## Proteins in serum-free conditioned medium from unpolarised human THP-1 macrophages [1-243 of 973]

THP-1 is a human acute monocytic leukaemia cell line that becomes macrophage-like after treatment with phorbol 12-myristate 13-acetate (PMA). These unpolarised (M0) macrophages were kept in serum-free medium for several days. The medium was collected daily and filtered to remove cells and debris, and its proteins were analysed as a secretome.

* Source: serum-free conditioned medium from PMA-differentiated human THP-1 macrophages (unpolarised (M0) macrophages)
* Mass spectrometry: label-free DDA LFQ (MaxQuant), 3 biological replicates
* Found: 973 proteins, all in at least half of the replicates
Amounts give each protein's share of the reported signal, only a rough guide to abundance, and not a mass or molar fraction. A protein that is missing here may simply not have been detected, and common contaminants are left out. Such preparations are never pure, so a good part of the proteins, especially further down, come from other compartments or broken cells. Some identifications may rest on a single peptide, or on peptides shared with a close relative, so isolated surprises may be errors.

| Rank | Symbol | Protein | Share (ppm) | Found in | Known location |
| --- | --- | --- | --- | --- | --- |
| 1 | ACTB | Actin, cytoplasmic 1 | 150000 | 3/3 | cytoplasm and cytoskeleton |
| 2 | CAP1 | Adenylyl cyclase-associated protein 1 | 100000 | 3/3 | cell membrane |
| 3 | H2BC13/H2BC9/H2BC15/… | Histone H2B type 1-L | 39000 | 3/3 | nucleus and chromosome |
| 4 | H4C1 | Histone H4 | 32000 | 3/3 | nucleus and chromosome |
| 5 | ALDOA | Fructose-bisphosphate aldolase A | 20000 | 3/3 | cytoplasm and myofibril |
| 6 | H2AC7/H2AC11/H2AC18/… | Histone H2A type 1-D | 18000 | 3/3 | nucleus and chromosome |
| 7 | LDHB | L-lactate dehydrogenase B chain | 13000 | 3/3 | cytoplasm and mitochondrion |
| 8 | ENO1 | Alpha-enolase | 12000 | 3/3 | cytoplasm and cell membrane |
| 9 | B2M | Beta-2-microglobulin | 11000 | 3/3 | secreted and cell surface |
| 10 | H3C15 | Histone H3.2 | 11000 | 3/3 | nucleus and chromosome |
| 11 | YWHAZ | 14-3-3 protein zeta/delta | 10000 | 3/3 | cytoplasm and melanosome |
| 12 | HSP90AB1 | Heat shock protein HSP 90-beta | 9800 | 3/3 | cytoplasm and melanosome |
| 13 | LGALS1 | Galectin-1 | 9000 | 3/3 | secreted and extracellular space |
| 14 | HSPA6/HSPA7 | Heat shock 70 kDa protein 6 | 8800 | 3/3 |  |
| 15 | GSN | Gelsolin | 8400 | 3/3 | cytoplasm and cytoskeleton |
| 16 | LCP1 | Plastin-2 | 7600 | 3/3 | cytoplasm and cytoskeleton |
| 17 | HSPA8 | Heat shock cognate 71 kDa protein | 7500 | 3/3 | cytoplasm and melanosome |
| 18 | PFN1 | Profilin-1 | 7300 | 3/3 | cytoplasm and cytoskeleton |
| 19 | EEF1A1/EEF1A1P5/EEF1A2 | Elongation factor 1-alpha 1 | 7000 | 3/3 | cytoplasm and nucleus |
| 20 | RPS27A/UBC/UBB | Ubiquitin-ribosomal protein eS31 fusion protein | 6600 | 3/3 | cytoplasm and nucleus |
| 21 | CFL1 | Cofilin-1 | 6500 | 3/3 | nucleus and cytoplasm |
| 22 | S100A6 | Protein S100-A6 | 6500 | 3/3 | nucleus and cytoplasm |
| 23 | YWHAQ | 14-3-3 protein theta | 6400 | 3/3 | cytoplasm |
| 24 | CA2 | Carbonic anhydrase 2 | 6300 | 3/3 | cytoplasm and cell membrane |
| 25 | S100A11 | Protein S100-A11 | 5900 | 3/3 | cytoplasm and nucleus |
| 26 | CORO1A | Coronin-1A | 5500 | 3/3 | cytoplasm and cytoskeleton |
| 27 | LMNA | Prelamin-A/C | 5400 | 3/3 | nucleus and nucleoplasm |
| 28 | PPIA | Peptidyl-prolyl cis-trans isomerase A | 5300 | 3/3 | cytoplasm and secreted |
| 29 | MMP1 | Interstitial collagenase | 5000 | 3/3 | secreted and extracellular space |
| 30 | S100A4 | Protein S100-A4 | 4800 | 3/3 | secreted and nucleus |
| 31 | TPI1 | Triosephosphate isomerase | 4600 | 3/3 | cytoplasm |
| 32 | CHI3L1 | Chitinase-3-like protein 1 | 4600 | 3/3 | secreted and extracellular space |
| 33 | LDHA | L-lactate dehydrogenase A chain | 4300 | 3/3 | cytoplasm |
| 34 | ITGB2 | Integrin beta-2 | 4100 | 3/3 | cell membrane and membrane raft |
| 35 | YWHAE | 14-3-3 protein epsilon | 3900 | 3/3 | nucleus and cytoplasm |
| 36 | MSN | Moesin | 3900 | 3/3 | cell membrane and cytoplasm |
| 37 | TUBA1B | Tubulin alpha-1B chain | 3900 | 3/3 | cytoplasm and cytoskeleton |
| 38 | FABP5 | Fatty acid-binding protein 5 | 3900 | 3/3 | cytoplasm and nucleus |
| 39 | PGAM1/PGAM2 | Phosphoglycerate mutase 1 | 3800 | 3/3 |  |
| 40 | NME1 | Nucleoside diphosphate kinase A | 3500 | 3/3 | cytoplasm and nucleus |
| 41 | MDH1 | Malate dehydrogenase, cytoplasmic | 3400 | 3/3 | cytoplasm and cytosol |
| 42 | HSP90AA1 | Heat shock protein HSP 90-alpha | 3400 | 3/3 | nucleus and cytoplasm |
| 43 | HMGN2/HMGN3 | Non-histone chromosomal protein HMG-17 | 3200 | 2/3 | nucleus and cytoplasm |
| 44 | ARPC1B | Actin related protein 2/3 complex subunit 1B | 3200 | 3/3 |  |
| 45 | HNRNPA1/HNRNPA1L2 | Heterogeneous nuclear ribonucleoprotein A1 | 3200 | 3/3 | nucleus and cytoplasm |
| 46 | PRDX6 | Peroxiredoxin-6 | 3200 | 3/3 | cytoplasm and lysosome |
| 47 | TAGLN2 | Transgelin-2 | 3000 | 3/3 |  |
| 48 | CLIC1 | Chloride intracellular channel protein 1 | 2900 | 3/3 | nucleus and cytoplasm |
| 49 | PRDX1 | Peroxiredoxin-1 | 2800 | 3/3 | cytoplasm and melanosome |
| 50 | TKT | Transketolase | 2800 | 3/3 |  |
| 51 | DDX17 | Probable ATP-dependent RNA helicase DDX17 | 2800 | 3/3 | nucleus and nucleolus |
| 52 | VIM | Vimentin | 2700 | 3/3 | cytoplasm and cytoskeleton |
| 53 | CAPG | Macrophage-capping protein | 2700 | 3/3 | nucleus and cytoplasm |
| 54 | HMGA1 | High mobility group protein HMG-I/HMG-Y | 2700 | 3/3 | nucleus and chromosome |
| 55 | ARPC3 | Actin-related protein 2/3 complex subunit 3 | 2700 | 3/3 | cytoplasm and cytoskeleton |
| 56 | IGFBP3 | Insulin-like growth factor-binding protein 3 | 2700 | 3/3 | secreted and nucleus |
| 57 | TIMP1 | Metalloproteinase inhibitor 1 | 2600 | 3/3 | secreted |
| 58 | SUB1 | Activated RNA polymerase II transcriptional coactivator p15 | 2600 | 3/3 | nucleus |
| 59 | GAPDH | Glyceraldehyde-3-phosphate dehydrogenase | 2500 | 3/3 | cytoplasm and cytosol |
| 60 | HMGB2 | High mobility group protein B2 | 2500 | 3/3 | nucleus and chromosome |
| 61 | PDIA3 | Protein disulfide-isomerase A3 | 2500 | 3/3 | endoplasmic reticulum and melanosome |
| 62 | SPP1 | Osteopontin | 2400 | 3/3 | secreted |
| 63 | H3-7 | Histone H3-7 | 2400 | 3/3 | nucleus and chromosome |
| 64 | NPM1 | Nucleophosmin | 2400 | 3/3 | nucleus and nucleolus |
| 65 | COTL1 | Coactosin-like protein | 2300 | 3/3 | cytoplasm and cytoskeleton |
| 66 | CALR | Calreticulin | 2300 | 3/3 | endoplasmic reticulum and cytoplasm |
| 67 | FKBP1A | Peptidyl-prolyl cis-trans isomerase FKBP1A | 2300 | 3/3 | cytoplasm and cytosol |
| 68 | YWHAG | 14-3-3 protein gamma | 2300 | 3/3 | cytoplasm and cytosol |
| 69 | TGFBI | Transforming growth factor-beta-induced protein ig-h3 | 2100 | 3/3 | secreted and extracellular space |
| 70 | ACTN4 | Alpha-actinin-4 | 2100 | 3/3 | nucleus and cytoplasm |
| 71 | PKM | Pyruvate kinase PKM | 2100 | 3/3 | cytoplasm and nucleus |
| 72 | ARHGDIB | Rho GDP-dissociation inhibitor 2 | 2100 | 3/3 | cytoplasm and cytosol |
| 73 | YWHAB | 14-3-3 protein beta/alpha | 2000 | 3/3 | cytoplasm and melanosome |
| 74 | DPYSL2 | Dihydropyrimidinase-related protein 2 | 1900 | 3/3 | cytoplasm and cytosol |
| 75 | HSPE1 | 10 kDa heat shock protein, mitochondrial | 1900 | 3/3 | mitochondrion |
| 76 | MDH2 | Malate dehydrogenase, mitochondrial | 1900 | 3/3 | mitochondrion |
| 77 | SH3BGRL | Adapter SH3BGRL | 1900 | 3/3 | cytoplasm and cytosol |
| 78 | P4HB | Protein disulfide-isomerase | 1800 | 3/3 | endoplasmic reticulum and melanosome |
| 79 | FSCN1 | Fascin | 1800 | 3/3 | cytoplasm and cytosol |
| 80 | TUBB4B/TUBB4A | Tubulin beta-4B chain | 1800 | 3/3 | cytoplasm and cytoskeleton |
| 81 | YWHAH | 14-3-3 protein eta | 1800 | 3/3 |  |
| 82 | ANXA2/ANXA2P2 | Annexin A2 | 1800 | 3/3 | secreted and extracellular space |
| 83 | FABP4 | Fatty acid-binding protein, adipocyte | 1700 | 3/3 | cytoplasm and nucleus |
| 84 | PGK1 | Phosphoglycerate kinase 1 | 1700 | 3/3 | cytoplasm and cytosol |
| 85 | RAN | GTP-binding nuclear protein Ran | 1700 | 3/3 | nucleus and cytoplasm |
| 86 | GDI2 | Rab GDP dissociation inhibitor beta | 1700 | 3/3 | cytoplasm and membrane |
| 87 | PRDX2 | Peroxiredoxin-2 | 1600 | 3/3 | cytoplasm |
| 88 | PNP | Purine nucleoside phosphorylase | 1600 | 3/3 | cytoplasm |
| 89 | PCBP2 | Poly(rC)-binding protein 2 | 1600 | 3/3 | nucleus and cytoplasm |
| 90 | TPM3 | Tropomyosin alpha-3 chain | 1600 | 3/3 | cytoplasm and cytoskeleton |
| 91 | CDC42 | Cell division control protein 42 homolog | 1600 | 3/3 | cell membrane and cytoplasm |
| 92 | CTSC | Dipeptidyl peptidase 1 | 1600 | 3/3 | lysosome |
| 93 | MYL6 | Myosin light polypeptide 6 | 1600 | 3/3 |  |
| 94 | TRIM25 | E3 ubiquitin/ISG15 ligase TRIM25 | 1600 | 3/3 | cytoplasm and stress granule |
| 95 | DBI | Acyl-CoA-binding protein | 1600 | 3/3 | endoplasmic reticulum and Golgi |
| 96 | GSTO1 | Glutathione S-transferase omega-1 | 1600 | 3/3 | cytoplasm and cytosol |
| 97 | RHOA/RHOC | Transforming protein RhoA | 1500 | 3/3 | cell membrane and cytoplasm |
| 98 | CTSD | Cathepsin D | 1500 | 3/3 | lysosome and melanosome |
| 99 | RAP1B/RAP1BL | Ras-related protein Rap-1b | 1500 | 3/3 | cell membrane and cytoplasm |
| 100 | MYH9 | Myosin-9 | 1500 | 3/3 | cytoplasm and cytoskeleton |
| 101 | CTSB | Cathepsin B | 1500 | 3/3 | lysosome and melanosome |
| 102 | PSMA1 | Proteasome subunit alpha type-1 | 1500 | 3/3 | cytoplasm and nucleus |
| 103 | EEF2 | Elongation factor 2 | 1400 | 3/3 | cytoplasm and nucleus |
| 104 | EZR | Ezrin | 1400 | 3/3 | apical cell membrane and cell projection |
| 105 | HSPA9 | Stress-70 protein, mitochondrial | 1400 | 3/3 | mitochondrion and nucleus |
| 106 | ARPC5 | Actin-related protein 2/3 complex subunit 5 | 1400 | 3/3 | cytoplasm and cytoskeleton |
| 107 | SET/SETSIP | Protein SET | 1400 | 3/3 | cytoplasm and cytosol |
| 108 | RNASET2 | Ribonuclease T2 | 1400 | 3/3 | secreted and lysosome |
| 109 | RPSA | Small ribosomal subunit protein uS2 | 1400 | 3/3 | cell membrane and cytoplasm |
| 110 | ACTR3 | Actin-related protein 3 | 1400 | 3/3 | cytoplasm and cytoskeleton |
| 111 | CAPZB | F-actin-capping protein subunit beta | 1300 | 3/3 | cytoplasm and cytoskeleton |
| 112 | HMGB1/HMGB1P1 | High mobility group protein B1 | 1300 | 3/3 | nucleus and chromosome |
| 113 | TXN | Thioredoxin | 1300 | 3/3 | nucleus and cytoplasm |
| 114 | HSPA5 | Endoplasmic reticulum chaperone BiP | 1300 | 3/3 | endoplasmic reticulum and melanosome |
| 115 | RAC1/RAC3 | Ras-related C3 botulinum toxin substrate 1 | 1300 | 3/3 | cell membrane and melanosome |
| 116 | PARK7 | Parkinson disease protein 7 | 1300 | 3/3 | cell membrane and cytoplasm |
| 117 | LASP1 | LIM and SH3 domain protein 1 | 1300 | 3/3 | cytoplasm and cell cortex |
| 118 | CAPZA1 | F-actin-capping protein subunit alpha-1 | 1300 | 3/3 | cytoplasm and cytoskeleton |
| 119 | HNRNPH1 | Heterogeneous nuclear ribonucleoprotein H | 1300 | 3/3 | nucleus and nucleoplasm |
| 120 | GPI | Glucose-6-phosphate isomerase | 1300 | 3/3 | cytoplasm and secreted |
| 121 | WDR1 | WD repeat-containing protein 1 | 1200 | 3/3 | cytoplasm and cytoskeleton |
| 122 | SLC25A6/SLC25A4 | ADP/ATP translocase 3 | 1200 | 3/3 | mitochondrion and membrane |
| 123 | GNB1 | Guanine nucleotide-binding protein G(I)/G(S)/G(T) subunit beta-1 | 1200 | 3/3 |  |
| 124 | TMSB4X | Thymosin beta-4 | 1200 | 3/3 | cytoplasm and cytoskeleton |
| 125 | HNRNPU | Heterogeneous nuclear ribonucleoprotein U | 1200 | 3/3 | nucleus and chromosome |
| 126 | H1-5 | Histone H1.5 | 1100 | 3/3 | nucleus and chromosome |
| 127 | ANXA5 | Annexin A5 | 1100 | 3/3 |  |
| 128 | TALDO1 | Transaldolase | 1100 | 3/3 | nucleus and cytoplasm |
| 129 | HSPB1 | Heat shock protein beta-1 | 1100 | 3/3 | cytoplasm and nucleus |
| 130 | HNRNPA2B1 | Heterogeneous nuclear ribonucleoproteins A2/B1 | 1100 | 3/3 | nucleus and nucleoplasm |
| 131 | VDAC1 | Non-selective voltage-gated ion channel VDAC1 | 1100 | 3/3 | mitochondrion and cell membrane |
| 132 | RPS3A | Small ribosomal subunit protein eS1 | 1100 | 3/3 | cytoplasm and nucleus |
| 133 | CLEC11A | C-type lectin domain family 11 member A | 1100 | 3/3 | cytoplasm and secreted |
| 134 | PSMA3 | Proteasome subunit alpha type-3 | 1100 | 3/3 | cytoplasm and nucleus |
| 135 | PSAP | Prosaposin | 1100 | 3/3 | lysosome and secreted |
| 136 | PPIB | Peptidyl-prolyl cis-trans isomerase B | 1100 | 3/3 | virion and endoplasmic reticulum |
| 137 | ARPC4 | Actin-related protein 2/3 complex subunit 4 | 1100 | 3/3 | cytoplasm and cytoskeleton |
| 138 | PSMA7 | Proteasome subunit alpha type-7 | 1100 | 3/3 | cytoplasm and nucleus |
| 139 | PSMA6 | Proteasome subunit alpha type-6 | 1000 | 3/3 | cytoplasm and nucleus |
| 140 | PPIH | Peptidyl-prolyl cis-trans isomerase H | 1000 | 3/3 | nucleus and cytoplasm |
| 141 | CLTC | Clathrin heavy chain 1 | 1000 | 3/3 | cytoplasmic vesicle membrane and membrane |
| 142 | HSPD1 | 60 kDa heat shock protein, mitochondrial | 1000 | 3/3 | mitochondrion |
| 143 | RACK1 | Small ribosomal subunit protein RACK1 | 1000 | 3/3 | cell membrane and cytoplasm |
| 144 | H1-4 | Histone H1.4 | 1000 | 3/3 | nucleus and chromosome |
| 145 | PRDX3 | Thioredoxin-dependent peroxide reductase, mitochondrial | 1000 | 3/3 | mitochondrion and cytoplasm |
| 146 | ATP5F1A | ATP synthase F(1) complex subunit alpha, mitochondrial | 1000 | 3/3 | mitochondrion and cell membrane |
| 147 | UBE2N/UBE2NL | Ubiquitin-conjugating enzyme E2 N | 990 | 3/3 | nucleus and cytoplasm |
| 148 | VASP | Vasodilator-stimulated phosphoprotein | 990 | 3/3 | cytoplasm and cytoskeleton |
| 149 | TUBB | Tubulin beta chain | 990 | 3/3 | cytoplasm and cytoskeleton |
| 150 | ACTR2 | Actin-related protein 2 | 970 | 3/3 | cytoplasm and cytoskeleton |
| 151 | HNRNPK | Heterogeneous nuclear ribonucleoprotein K | 960 | 3/3 | cytoplasm and nucleus |
| 152 | IDH2 | Isocitrate dehydrogenase [NADP], mitochondrial | 960 | 3/3 | mitochondrion |
| 153 | EEF1D | Elongation factor 1-delta | 950 | 3/3 | nucleus |
| 154 | RPLP0/RPLP0P6 | Large ribosomal subunit protein uL10 | 940 | 3/3 | nucleus and cytoplasm |
| 155 | FUS | RNA-binding protein FUS | 940 | 3/3 | nucleus |
| 156 | TWF2 | Twinfilin-2 | 940 | 3/3 | cytoplasm and cytoskeleton |
| 157 | RBMX | RNA-binding motif protein, X chromosome | 930 | 3/3 | nucleus |
| 158 | RTN4 | Reticulon-4 | 930 | 3/3 | endoplasmic reticulum and cell membrane |
| 159 | EEF1G | Elongation factor 1-gamma | 920 | 3/3 |  |
| 160 | NPC2 | NPC intracellular cholesterol transporter 2 | 920 | 3/3 | secreted and endoplasmic reticulum |
| 161 | NCL | Nucleolin | 920 | 3/3 | nucleus and nucleolus |
| 162 | PEBP1 | Phosphatidylethanolamine-binding protein 1 | 910 | 3/3 | cytoplasm |
| 163 | RPS15A | Small ribosomal subunit protein uS8 | 910 | 3/3 | cytoplasm and nucleus |
| 164 | GMFG | Glia maturation factor gamma | 890 | 3/3 |  |
| 165 | RPS20 | Small ribosomal subunit protein uS10 | 870 | 3/3 | cytoplasm |
| 166 | TPM4 | Tropomyosin alpha-4 chain | 870 | 3/3 | cytoplasm and cytoskeleton |
| 167 | IQGAP1 | Ras GTPase-activating-like protein IQGAP1 | 860 | 3/3 | cell membrane and nucleus |
| 168 | CDC37 | Hsp90 co-chaperone Cdc37 | 860 | 3/3 | cytoplasm |
| 169 | ARPC2 | Actin-related protein 2/3 complex subunit 2 | 850 | 3/3 | cytoplasm and cytoskeleton |
| 170 | PGD | 6-phosphogluconate dehydrogenase, decarboxylating | 850 | 3/3 | cytoplasm |
| 171 | LMNB1 | Lamin-B1 | 840 | 3/3 | nucleus |
| 172 | NUCKS1 | Nuclear ubiquitous casein and cyclin-dependent kinase substrate 1 | 830 | 3/3 | nucleus and chromosome |
| 173 | RPS7 | Small ribosomal subunit protein eS7 | 820 | 3/3 | cytoplasm and cytoskeleton |
| 174 | PSMB1 | Proteasome subunit beta type-1 | 820 | 3/3 | cytoplasm and nucleus |
| 175 | HNRNPA3 | Heterogeneous nuclear ribonucleoprotein A3 | 820 | 3/3 | nucleus |
| 176 | CYCS | Cytochrome c | 820 | 3/3 | mitochondrion |
| 177 | PSMA4 | Proteasome subunit alpha type-4 | 800 | 3/3 | cytoplasm and nucleus |
| 178 | MACROH2A1 | Core histone macro-H2A.1 | 800 | 3/3 | nucleus and chromosome |
| 179 | TLN1 | Talin-1 | 790 | 3/3 | cell projection and ruffle membrane |
| 180 | ACTN1 | Alpha-actinin-1 | 790 | 3/3 | cytoplasm and cytoskeleton |
| 181 | CAT | Catalase | 780 | 3/3 | peroxisome |
| 182 | AHCY | Adenosylhomocysteinase | 780 | 3/3 | cytoplasm and melanosome |
| 183 | EIF5A/EIF5AL1 | Eukaryotic translation initiation factor 5A-1 | 780 | 3/3 | cytoplasm and nucleus |
| 184 | RPS14 | Small ribosomal subunit protein uS11 | 770 | 3/3 | cytoplasm and nucleus |
| 185 | UBE2V1 | Ubiquitin-conjugating enzyme E2 variant 1 | 760 | 3/3 | nucleus |
| 186 | RPL10A | Large ribosomal subunit protein uL1 | 760 | 3/3 | cytoplasm |
| 187 | MYL12B/MYL12A/MYL9 | Myosin regulatory light chain 12B | 740 | 3/3 |  |
| 188 | HSPA1A/HSPA1B | Heat shock 70 kDa protein 1A | 740 | 3/3 | cytoplasm and nucleus |
| 189 | SSB | Lupus La protein | 730 | 3/3 | nucleus |
| 190 | PSME1 | Proteasome activator complex subunit 1 | 720 | 3/3 |  |
| 191 | SLC25A3 | Solute carrier family 25 member 3 | 720 | 3/3 | mitochondrion |
| 192 | ZYX | Zyxin | 710 | 3/3 | cytoplasm and cytoskeleton |
| 193 | PSMD2 | 26S proteasome non-ATPase regulatory subunit 2 | 700 | 3/3 |  |
| 194 | RPS18 | Small ribosomal subunit protein uS13 | 700 | 3/3 | cytoplasm |
| 195 | QSOX1 | Sulfhydryl oxidase 1 | 690 | 3/3 | Golgi and secreted |
| 196 | GNAI2 | Guanine nucleotide-binding protein G(i) subunit alpha-2 | 690 | 3/3 | cytoplasm and cytoskeleton |
| 197 | NUCB1 | Nucleobindin-1 | 680 | 3/3 | Golgi and cytoplasm |
| 198 | PSMB4 | Proteasome subunit beta type-4 | 680 | 3/3 | cytoplasm and nucleus |
| 199 | APLP2 | Amyloid beta precursor like protein 2 | 680 | 3/3 | cell membrane and nucleus |
| 200 | PSMA2 | Proteasome subunit alpha type-2 | 680 | 2/3 | cytoplasm and nucleus |
| 201 | HSP90B1 | Endoplasmin | 670 | 3/3 | endoplasmic reticulum and sarcoplasmic reticulum lumen |
| 202 | RPL22 | Large ribosomal subunit protein eL22 | 670 | 3/3 | cytoplasm |
| 203 | GLO1 | Lactoylglutathione lyase | 670 | 3/3 |  |
| 204 | PSME2 | Proteasome activator complex subunit 2 | 660 | 3/3 |  |
| 205 | CORO1C | Coronin-1C | 660 | 3/3 | cell membrane and cell projection |
| 206 | SNRPD2 | Small nuclear ribonucleoprotein Sm D2 | 650 | 3/3 | cytoplasm and cytosol |
| 207 | JUP | Junction plakoglobin | 650 | 3/3 | cell junction and adherens junction |
| 208 | APEX1 | DNA repair nuclease/redox regulator APEX1 | 640 | 3/3 | nucleus and nucleolus |
| 209 | HNRNPD | Heterogeneous nuclear ribonucleoprotein D0 | 640 | 3/3 | nucleus and cytoplasm |
| 210 | SERBP1 | SERPINE1 mRNA-binding protein 1 | 640 | 3/3 | cytoplasm and nucleus |
| 211 | PARP1 | Poly [ADP-ribose] polymerase 1 | 640 | 3/3 | chromosome and nucleus |
| 212 | H2BC3/H2BC21/H2BC17/… | Histone H2B type 1-B | 640 | 2/3 | nucleus and chromosome |
| 213 | TARS1 | Threonine--tRNA ligase 1, cytoplasmic | 640 | 3/3 | cytoplasm |
| 214 | CANX | Calnexin | 630 | 3/3 | endoplasmic reticulum and mitochondrion |
| 215 | CYRIB | CYFIP-related Rac1 interactor B | 630 | 3/3 | membrane and mitochondrion |
| 216 | HLA-A | HLA class I histocompatibility antigen, A alpha chain | 630 | 3/3 | cell membrane and endoplasmic reticulum |
| 217 | PTBP1 | Polypyrimidine tract-binding protein 1 | 630 | 3/3 | nucleus |
| 218 | RPS2 | Small ribosomal subunit protein uS5 | 630 | 3/3 | cytoplasm and nucleus |
| 219 | DECR1 | 2,4-dienoyl-CoA reductase [(3E)-enoyl-CoA-producing], mitochondrial | 620 | 3/3 | mitochondrion |
| 220 | DSP | Desmoplakin | 620 | 3/3 | cell junction and desmosome |
| 221 | GSTP1 | Glutathione S-transferase P | 620 | 3/3 | cytoplasm and mitochondrion |
| 222 | CLSTN1 | Calsyntenin-1 | 620 | 3/3 | postsynaptic cell membrane and endoplasmic reticulum |
| 223 | VCP | Transitional endoplasmic reticulum ATPase | 620 | 3/3 | cytoplasm and cytosol |
| 224 | TBCA | Tubulin-specific chaperone A | 610 | 3/3 | cytoplasm and cytoskeleton |
| 225 | HNRNPC/HNRNPCL1 | Heterogeneous nuclear ribonucleoproteins C1/C2 | 610 | 3/3 | nucleus |
| 226 | RPL5 | Large ribosomal subunit protein uL18 | 610 | 3/3 | cytoplasm and nucleus |
| 227 | RPL8 | Large ribosomal subunit protein uL2 | 600 | 2/3 | cytoplasm |
| 228 | GRN | Progranulin | 600 | 3/3 | secreted and lysosome |
| 229 | CTSS | Cathepsin S | 600 | 3/3 | lysosome and secreted |
| 230 | HDGF | Hepatoma-derived growth factor | 600 | 3/3 | nucleus and cytoplasm |
| 231 | UBE2L3 | Ubiquitin-conjugating enzyme E2 L3 | 600 | 3/3 | nucleus and cytoplasm |
| 232 | MMP9 | Matrix metalloproteinase-9 | 600 | 3/3 | secreted and extracellular space |
| 233 | ATP5PB | ATP synthase peripheral stalk subunit b, mitochondrial | 590 | 3/3 | mitochondrion |
| 234 | RAB11A/RAB11B | Ras-related protein Rab-11A | 590 | 3/3 | cell membrane and endosome membrane |
| 235 | PYGM | Glycogen phosphorylase, muscle form | 590 | 2/3 |  |
| 236 | BASP1 | Brain acid soluble protein 1 | 580 | 3/3 | cell membrane and cell projection |
| 237 | FN1 | Fibronectin | 580 | 3/3 | secreted and extracellular space |
| 238 | CCT8 | T-complex protein 1 subunit theta | 580 | 3/3 | cytoplasm and cytoskeleton |
| 239 | PPT1 | Palmitoyl-protein thioesterase 1 | 570 | 3/3 | lysosome and secreted |
| 240 | RPS26/RPS26P11 | Small ribosomal subunit protein eS26 | 570 | 3/3 | cytoplasm and cytosol |
| 241 | CCT4 | T-complex protein 1 subunit delta | 570 | 3/3 | cytoplasm and melanosome |
| 242 | SEC61B | Protein transport protein Sec61 subunit beta | 570 | 3/3 | endoplasmic reticulum |
| 243 | PGM2 | Phosphopentomutase | 560 | 3/3 | cytoplasm and cytosol |

Intracellular proteins such as actin, CAP1, glycolytic enzymes and histones rank highest, as is common in conditioned medium, where proteins released from damaged or dying cells mix with true secretions. Secreted macrophage products, including the collagenase MMP1, chitinase-3-like protein 1 and galectin-1, are also prominent.